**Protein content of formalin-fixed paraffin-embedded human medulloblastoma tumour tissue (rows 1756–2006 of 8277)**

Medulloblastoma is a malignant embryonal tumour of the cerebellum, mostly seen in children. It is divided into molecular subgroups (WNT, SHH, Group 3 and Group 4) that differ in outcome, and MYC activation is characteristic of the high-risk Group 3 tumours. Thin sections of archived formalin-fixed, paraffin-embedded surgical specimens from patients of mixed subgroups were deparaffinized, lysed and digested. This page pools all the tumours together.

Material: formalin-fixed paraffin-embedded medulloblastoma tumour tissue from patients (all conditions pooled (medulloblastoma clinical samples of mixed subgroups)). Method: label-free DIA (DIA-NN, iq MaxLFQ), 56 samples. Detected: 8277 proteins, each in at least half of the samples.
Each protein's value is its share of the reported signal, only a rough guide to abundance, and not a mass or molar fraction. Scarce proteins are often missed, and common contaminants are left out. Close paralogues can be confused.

| Gene | Name | Share (ppm) | Detected in |
| --- | --- | --- | --- |
| AIMP1 | Aminoacyl tRNA synthase complex-interacting multifunctional protein 1 | 92 | 56/56 |
| NT5C | 5'(3')-deoxyribonucleotidase, cytosolic type | 92 | 56/56 |
| LARP7 | La-related protein 7 | 92 | 56/56 |
| SEC11A | Signal peptidase complex catalytic subunit SEC11A | 92 | 55/56 |
| GTF3C1 | General transcription factor 3C polypeptide 1 | 92 | 56/56 |
| VPS16 | Vacuolar protein sorting-associated protein 16 homolog | 92 | 56/56 |
| ZCCHC8 | Zinc finger CCHC domain-containing protein 8 | 92 | 56/56 |
| MYCBP2 | E3 ubiquitin-protein ligase MYCBP2 | 92 | 56/56 |
| NECAP1 | Adaptin ear-binding coat-associated protein 1 | 92 | 56/56 |
| COPZ1 | Coatomer subunit zeta-1 | 92 | 40/56 |
| DDX27 | Probable ATP-dependent RNA helicase DDX27 | 91 | 56/56 |
| RAD23A | UV excision repair protein RAD23 homolog A | 91 | 56/56 |
| CDV3 | Protein CDV3 homolog | 91 | 56/56 |
| ZNRD2 | Protein ZNRD2 | 91 | 52/56 |
| CZIB | CXXC motif containing zinc binding protein | 91 | 56/56 |
| PRPS1 | Ribose-phosphate pyrophosphokinase 1 | 91 | 56/56 |
| VBP1 | Prefoldin subunit 3 | 91 | 56/56 |
| NXN | Nucleoredoxin | 91 | 55/56 |
| MRTO4 | mRNA turnover protein 4 homolog | 91 | 56/56 |
| IGHV3-7 | Immunoglobulin heavy variable 3-7 | 91 | 55/56 |
| CBX8 | Chromobox protein homolog 8 | 91 | 56/56 |
| ALDH16A1 | Aldehyde dehydrogenase family 16 member A1 | 91 | 56/56 |
| PTGR2 | Prostaglandin reductase 2 | 91 | 56/56 |
| PLRG1 | Pleiotropic regulator 1 | 91 | 56/56 |
| RFC4 | Replication factor C subunit 4 | 91 | 56/56 |
| GNS | N-acetylglucosamine-6-sulfatase | 90 | 56/56 |
| PTPRS | Receptor-type tyrosine-protein phosphatase S | 90 | 56/56 |
| CARS1 | Cysteine--tRNA ligase, cytoplasmic | 90 | 56/56 |
| NDUFA6 | NADH dehydrogenase [ubiquinone] 1 alpha subcomplex subunit 6 | 90 | 56/56 |
| RBM17 | Splicing factor 45 | 90 | 56/56 |
| STT3B | Dolichyl-diphosphooligosaccharide--protein glycosyltransferase subunit STT3B | 90 | 56/56 |
| STAG1 | Cohesin subunit SA-1 | 90 | 56/56 |
| HIP1R | Huntingtin-interacting protein 1-related protein | 90 | 56/56 |
| NELFA | Negative elongation factor A | 90 | 56/56 |
| PFDN6 | Prefoldin subunit 6 | 90 | 56/56 |
| PRPF38A | Pre-mRNA-splicing factor 38A | 90 | 56/56 |
| CASK | Peripheral plasma membrane protein CASK | 90 | 56/56 |
| RAB35 | Ras-related protein Rab-35 | 90 | 56/56 |
| TUBAL3 | Tubulin alpha chain-like 3 | 90 | 40/56 |
| ZNF207 | BUB3-interacting and GLEBS motif-containing protein ZNF207 | 90 | 56/56 |
| HSPB8 | Heat shock protein beta-8 | 90 | 52/56 |
| PRKACB | cAMP-dependent protein kinase catalytic subunit beta | 90 | 56/56 |
| RIDA | 2-iminobutanoate/2-iminopropanoate deaminase | 90 | 56/56 |
| ERC1 | ELKS/Rab6-interacting/CAST family member 1 | 90 | 56/56 |
| ATP1B3 | Sodium/potassium-transporting ATPase subunit beta-3 | 90 | 56/56 |
| PLAA | Phospholipase A-2-activating protein | 90 | 56/56 |
| AP1G1 | AP-1 complex subunit gamma-1 | 90 | 56/56 |
| TBC1D17 | TBC1 domain family member 17 | 90 | 56/56 |
| ITGA1 | Integrin alpha-1 | 90 | 56/56 |
| DIP2B | Disco-interacting protein 2 homolog B | 89 | 56/56 |
| TMED4 | Transmembrane emp24 domain-containing protein 4 | 89 | 56/56 |
| SNX2 | Sorting nexin-2 | 89 | 56/56 |
| ESYT2 | Extended synaptotagmin-2 | 89 | 56/56 |
| CFL1 | Cofilin-1 | 89 | 56/56 |
| HMG20A | High mobility group protein 20A | 89 | 56/56 |
| CYP51A1 | Lanosterol 14-alpha demethylase | 89 | 56/56 |
| PHIP | PH-interacting protein | 89 | 56/56 |
| LAS1L | Ribosomal biogenesis protein LAS1L | 89 | 56/56 |
| LCP1 | Plastin-2 | 89 | 55/56 |
| ITIH5 | Inter-alpha-trypsin inhibitor heavy chain H5 | 89 | 56/56 |
| MLEC | Malectin | 89 | 56/56 |
| RABIF | Guanine nucleotide exchange factor MSS4 | 89 | 56/56 |
| NUP214 | Nuclear pore complex protein Nup214 | 89 | 56/56 |
| WASL | Actin nucleation-promoting factor WASL | 89 | 56/56 |
| ARL8B | ADP-ribosylation factor-like protein 8B | 89 | 56/56 |
| SLTM | SAFB-like transcription modulator | 89 | 56/56 |
| LRRC20 | Leucine-rich repeat-containing protein 20 | 89 | 56/56 |
| MAP1LC3B2/MAP1LC3B | Microtubule-associated protein 1 light chain 3 beta 2 | 89 | 56/56 |
| AGO1 | Protein argonaute-1 | 89 | 56/56 |
| VPS51 | Vacuolar protein sorting-associated protein 51 homolog | 88 | 56/56 |
| RBM42 | RNA-binding protein 42 | 88 | 56/56 |
| PES1 | Pescadillo homolog | 88 | 56/56 |
| CSNK1A1 | Casein kinase I isoform alpha | 88 | 56/56 |
| PTGR1 | Prostaglandin reductase 1 | 88 | 56/56 |
| RAD50 | DNA repair protein RAD50 | 88 | 56/56 |
| ASPSCR1 | Tether containing UBX domain for GLUT4 | 88 | 56/56 |
| FYTTD1 | UAP56-interacting factor | 88 | 56/56 |
| SBF1 | Myotubularin-related protein 5 | 88 | 56/56 |
| IRF2BPL | Probable E3 ubiquitin-protein ligase IRF2BPL | 88 | 56/56 |
| RRM1 | Ribonucleoside-diphosphate reductase large subunit | 88 | 56/56 |
| LSM7 | U6 snRNA-associated Sm-like protein LSm7 | 88 | 55/56 |
| AP3D1 | AP-3 complex subunit delta-1 | 88 | 56/56 |
| C1QBP | Complement component 1 Q subcomponent-binding protein, mitochondrial | 88 | 40/56 |
| FXR2 | RNA-binding protein FXR2 | 88 | 56/56 |
| COMT | Catechol O-methyltransferase | 88 | 56/56 |
| CHAMP1 | Chromosome alignment-maintaining phosphoprotein 1 | 88 | 56/56 |
| EIF2A | Eukaryotic translation initiation factor 2A | 87 | 56/56 |
| NDRG2 | Protein NDRG2 | 87 | 56/56 |
| TFG | Protein TFG | 87 | 56/56 |
| RTF1 | RNA polymerase-associated protein RTF1 homolog | 87 | 56/56 |
| GTF3C3 | General transcription factor 3C polypeptide 3 | 87 | 56/56 |
| AIDA | Axin interactor, dorsalization-associated protein | 87 | 56/56 |
| USP48 | Ubiquitin carboxyl-terminal hydrolase 48 | 87 | 56/56 |
| DCPS | m7GpppX diphosphatase | 87 | 56/56 |
| PRKAA1 | 5'-AMP-activated protein kinase catalytic subunit alpha-1 | 87 | 56/56 |
| CMBL | Carboxymethylenebutenolidase homolog | 87 | 55/56 |
| ZC2HC1A | Zinc finger C2HC domain-containing protein 1A | 87 | 56/56 |
| LMF2 | Lipase maturation factor 2 | 87 | 56/56 |
| STRBP | Spermatid perinuclear RNA-binding protein | 87 | 56/56 |
| POLR2H | DNA-directed RNA polymerases I, II, and III subunit RPABC3 | 87 | 40/56 |
| EXOC2 | Exocyst complex component 2 | 87 | 56/56 |
| TNXB | Tenascin-X | 87 | 56/56 |
| PLOD1 | Procollagen-lysine,2-oxoglutarate 5-dioxygenase 1 | 87 | 56/56 |
| YES1 | Tyrosine-protein kinase Yes | 87 | 55/56 |
| AARS2 | Alanine--tRNA ligase, mitochondrial | 87 | 56/56 |
| LZIC | Protein LZIC | 87 | 56/56 |
| UQCRFS1P1/UQCRFS1 | Putative cytochrome b-c1 complex subunit Rieske-like protein 1 | 87 | 38/56 |
| SKIC3 | Superkiller complex protein 3 | 87 | 56/56 |
| TNS1 | Tensin-1 | 87 | 56/56 |
| MRPS28 | Small ribosomal subunit protein bS1m | 86 | 56/56 |
| ARHGEF2 | Rho guanine nucleotide exchange factor 2 | 86 | 56/56 |
| ADSS2 | Adenylosuccinate synthetase isozyme 2 | 86 | 56/56 |
| CDC73 | Parafibromin | 86 | 56/56 |
| CIAPIN1 | Anamorsin | 86 | 56/56 |
| DIABLO | Diablo IAP-binding mitochondrial protein | 86 | 56/56 |
| PPM1A | Protein phosphatase 1A | 86 | 56/56 |
| CRNKL1 | Crooked neck-like protein 1 | 86 | 56/56 |
| MYO6 | Unconventional myosin-VI | 86 | 56/56 |
| AHDC1 | Transcription factor Gibbin | 86 | 56/56 |
| ZMYM2 | Zinc finger MYM-type protein 2 | 86 | 56/56 |
| RPA3 | Replication protein A 14 kDa subunit | 86 | 56/56 |
| SPCS2 | Signal peptidase complex subunit 2 | 86 | 56/56 |
| NCAN | Neurocan core protein | 86 | 53/56 |
| EPB41L1 | Band 4.1-like protein 1 | 86 | 56/56 |
| ACYP1 | Acylphosphatase-1 | 86 | 54/56 |
| CHRAC1 | Chromatin accessibility complex protein 1 | 85 | 53/56 |
| PPP1R21 | Protein phosphatase 1 regulatory subunit 21 | 85 | 56/56 |
| NUP85 | Nuclear pore complex protein Nup85 | 85 | 56/56 |
| ACY1 | Aminoacylase-1 | 85 | 56/56 |
| COPE | Coatomer subunit epsilon | 85 | 56/56 |
| PTPRF | Receptor-type tyrosine-protein phosphatase F | 85 | 56/56 |
| PDLIM5 | PDZ and LIM domain protein 5 | 85 | 56/56 |
| SH3GLB1 | Endophilin-B1 | 85 | 56/56 |
| APP | Amyloid-beta precursor protein | 85 | 56/56 |
| EIF3H | Eukaryotic translation initiation factor 3 subunit H | 85 | 56/56 |
| CFH | Complement factor H | 85 | 56/56 |
| CLTB | Clathrin light chain B | 85 | 56/56 |
| NUDT4 | Diphosphoinositol polyphosphate phosphohydrolase 2 | 85 | 56/56 |
| RPL26 | Large ribosomal subunit protein uL24 | 85 | 54/56 |
| SKIC8 | Superkiller complex protein 8 | 85 | 56/56 |
| RABL6 | Rab-like protein 6 | 85 | 56/56 |
| NFASC | Neurofascin | 85 | 56/56 |
| TMED2 | Transmembrane emp24 domain-containing protein 2 | 85 | 56/56 |
| IGLC2 | Immunoglobulin lambda constant 2 | 85 | 31/56 |
| NIPSNAP3A | Protein NipSnap homolog 3A | 85 | 56/56 |
| STRN4 | Striatin-4 | 85 | 56/56 |
| RBM10 | RNA-binding protein 10 | 85 | 56/56 |
| SHPK | Sedoheptulokinase | 85 | 56/56 |
| DIAPH1 | Protein diaphanous homolog 1 | 85 | 56/56 |
| PSMD9 | 26S proteasome non-ATPase regulatory subunit 9 | 85 | 56/56 |
| SNAP91 | Clathrin coat assembly protein AP180 | 84 | 55/56 |
| PRPF3 | U4/U6 small nuclear ribonucleoprotein Prp3 | 84 | 56/56 |
| PGAM5 | Serine/threonine-protein phosphatase PGAM5, mitochondrial | 84 | 56/56 |
| DFFA | DNA fragmentation factor subunit alpha | 84 | 56/56 |
| ENOPH1 | Enolase-phosphatase E1 | 84 | 56/56 |
| CSNK1E | Casein kinase I isoform epsilon | 84 | 56/56 |
| ARF4 | ADP-ribosylation factor 4 | 84 | 56/56 |
| PCOLCE | Procollagen C-endopeptidase enhancer 1 | 84 | 54/56 |
| SCAF8 | SR-related and CTD-associated factor 8 | 84 | 56/56 |
| ACOT13 | Acyl-coenzyme A thioesterase 13 | 84 | 56/56 |
| KHDRBS3 | KH domain-containing, RNA-binding, signal transduction-associated protein 3 | 84 | 56/56 |
| COPS7B | COP9 signalosome complex subunit 7b | 84 | 56/56 |
| ARHGEF7 | Rho guanine nucleotide exchange factor 7 | 84 | 56/56 |
| IWS1 | Protein IWS1 homolog | 84 | 56/56 |
| SLC39A10 | Zinc transporter ZIP10 | 84 | 55/56 |
| APPL2 | DCC-interacting protein 13-beta | 84 | 56/56 |
| KDM3B | Lysine-specific demethylase 3B | 83 | 56/56 |
| ABCE1 | ATP-binding cassette sub-family E member 1 | 83 | 56/56 |
| LYPLAL1 | Lysophospholipase-like protein 1 | 83 | 56/56 |
| PLCD1 | 1-phosphatidylinositol 4,5-bisphosphate phosphodiesterase delta-1 | 83 | 56/56 |
| RASA1 | Ras GTPase-activating protein 1 | 83 | 56/56 |
| UROD | Uroporphyrinogen decarboxylase | 83 | 56/56 |
| C4B | Complement C4-B | 83 | 42/56 |
| CYB5R1 | NADH-cytochrome b5 reductase 1 | 83 | 56/56 |
| GPRIN1 | G protein-regulated inducer of neurite outgrowth 1 | 83 | 56/56 |
| NUDCD2 | NudC domain-containing protein 2 | 83 | 56/56 |
| DMXL2 | DmX-like protein 2 | 83 | 56/56 |
| THOC2 | THO complex subunit 2 | 83 | 56/56 |
| CCS | Copper chaperone for superoxide dismutase | 83 | 56/56 |
| NAA15 | N-alpha-acetyltransferase 15, NatA auxiliary subunit | 83 | 56/56 |
| UBXN6 | UBX domain-containing protein 6 | 83 | 56/56 |
| GPX4 | Phospholipid hydroperoxide glutathione peroxidase GPX4 | 83 | 56/56 |
| CERS1 | Ceramide synthase 1 | 82 | 54/56 |
| FOXK1 | Forkhead box protein K1 | 82 | 56/56 |
| TST | Thiosulfate sulfurtransferase | 82 | 56/56 |
| MMUT | Methylmalonyl-CoA mutase, mitochondrial | 82 | 56/56 |
| PIP5K1C | Phosphatidylinositol 4-phosphate 5-kinase type-1 gamma | 82 | 56/56 |
| ATAD1 | Outer mitochondrial transmembrane helix translocase | 82 | 56/56 |
| KLC4 | Kinesin light chain 4 | 82 | 56/56 |
| DHX36 | ATP-dependent DNA/RNA helicase DHX36 | 82 | 56/56 |
| LYPLA1 | Acyl-protein thioesterase 1 | 82 | 56/56 |
| CUL4B | Cullin-4B | 82 | 56/56 |
| PTP4A2 | Protein tyrosine phosphatase type IVA 2 | 82 | 54/56 |
| POLB | DNA polymerase beta | 82 | 56/56 |
| ACAD8 | Isobutyryl-CoA dehydrogenase, mitochondrial | 82 | 56/56 |
| NOVA1 | RNA-binding protein Nova-1 | 82 | 56/56 |
| COPS5 | COP9 signalosome complex subunit 5 | 81 | 56/56 |
| LYZ | Lysozyme C | 81 | 56/56 |
| VPS36 | Vacuolar protein-sorting-associated protein 36 | 81 | 56/56 |
| DYNC1LI2 | Cytoplasmic dynein 1 light intermediate chain 2 | 81 | 56/56 |
| WASF2 | Actin-binding protein WASF2 | 81 | 55/56 |
| NAP1L1 | Nucleosome assembly protein 1-like 1 | 81 | 56/56 |
| CYB5A | Cytochrome b5 | 81 | 56/56 |
| SERPINB1 | Leukocyte elastase inhibitor | 81 | 56/56 |
| SRGAP2 | SLIT-ROBO Rho GTPase-activating protein 2 | 81 | 56/56 |
| RAB10 | Ras-related protein Rab-10 | 81 | 56/56 |
| NUCB1 | Nucleobindin-1 | 81 | 56/56 |
| OSGEP | tRNA N6-adenosine threonylcarbamoyltransferase | 81 | 56/56 |
| PMPCA | Mitochondrial-processing peptidase subunit alpha | 81 | 56/56 |
| PIN4 | Peptidyl-prolyl cis-trans isomerase NIMA-interacting 4 | 81 | 56/56 |
| VPS11 | Vacuolar protein sorting-associated protein 11 homolog | 81 | 56/56 |
| CRAT | Carnitine O-acetyltransferase | 81 | 56/56 |
| UBE2Z | Ubiquitin-conjugating enzyme E2 Z | 81 | 56/56 |
| SNX6 | Sorting nexin-6 | 81 | 56/56 |
| SMARCA1 | SWI/SNF-related matrix-associated actin-dependent regulator of chromatin subfamily A member 1 | 81 | 56/56 |
| ANXA11 | Annexin A11 | 81 | 56/56 |
| RPL35 | Large ribosomal subunit protein uL29 | 81 | 56/56 |
| JMJD6 | Bifunctional arginine demethylase and lysyl-hydroxylase JMJD6 | 80 | 55/56 |
| AK4 | Adenylate kinase 4, mitochondrial | 80 | 56/56 |
| ETFA | Electron transfer flavoprotein subunit alpha, mitochondrial | 80 | 56/56 |
| RHOA | Transforming protein RhoA | 80 | 56/56 |
| RALA | Ras-related protein Ral-A | 80 | 56/56 |
| RAB6A | Ras-related protein Rab-6A | 80 | 54/56 |
| KHDRBS2 | KH domain-containing, RNA-binding, signal transduction-associated protein 2 | 80 | 41/56 |
| POLD1 | DNA polymerase delta catalytic subunit | 80 | 56/56 |
| PFDN5 | Prefoldin subunit 5 | 80 | 56/56 |
| STRN3 | Striatin-3 | 80 | 56/56 |
| ARID1B | AT-rich interactive domain-containing protein 1B | 79 | 56/56 |
| RHOT2 | Mitochondrial Rho GTPase 2 | 79 | 56/56 |
| ANP32E | Acidic leucine-rich nuclear phosphoprotein 32 family member E | 79 | 56/56 |
| STX1B | Syntaxin-1B | 79 | 54/56 |
| CSNK2A2 | Casein kinase II subunit alpha' | 79 | 56/56 |
| TBC1D9B | TBC1 domain family member 9B | 79 | 56/56 |
| VAPB | Vesicle-associated membrane protein-associated protein B/C | 79 | 56/56 |
| PRKACA | cAMP-dependent protein kinase catalytic subunit alpha | 79 | 56/56 |
| FKBP9 | Peptidyl-prolyl cis-trans isomerase FKBP9 | 79 | 56/56 |
| SERPIND1 | Heparin cofactor 2 | 79 | 56/56 |
| RAB3A | Ras-related protein Rab-3A | 79 | 55/56 |
| LYPLA2 | Acyl-protein thioesterase 2 | 79 | 55/56 |
| VPS25 | Vacuolar protein-sorting-associated protein 25 | 79 | 56/56 |
| NCBP2 | Nuclear cap-binding protein subunit 2 | 79 | 55/56 |
| MAP6 | Microtubule-associated protein 6 | 79 | 56/56 |
| PIP4K2B | Phosphatidylinositol 5-phosphate 4-kinase type-2 beta | 79 | 56/56 |
| APOH | Beta-2-glycoprotein 1 | 78 | 56/56 |
| CARM1 | Histone-arginine methyltransferase CARM1 | 78 | 56/56 |
| CRABP2 | Cellular retinoic acid-binding protein 2 | 78 | 46/56 |
| ASPH | Aspartyl/asparaginyl beta-hydroxylase | 78 | 56/56 |
| DDX3Y | ATP-dependent RNA helicase DDX3Y | 78 | 48/56 |
| BPHL | Serine hydrolase BPHL | 78 | 56/56 |
| EDIL3 | EGF-like repeat and discoidin I-like domain-containing protein 3 | 78 | 51/56 |
| PIP4K2A | Phosphatidylinositol 5-phosphate 4-kinase type-2 alpha | 78 | 56/56 |